== NCU01675 Ribosomal RNA-processing protein 12, Neurospora crassa ==

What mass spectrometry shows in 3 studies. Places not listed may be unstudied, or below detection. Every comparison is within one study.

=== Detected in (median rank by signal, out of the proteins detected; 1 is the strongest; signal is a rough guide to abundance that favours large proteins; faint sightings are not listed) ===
cultured cells  #750 of 3200 (2 studies, 320 to 1200)
mycelium  #1300 of 3600 (1 study)
conidia  #2000 of 3600 (1 study)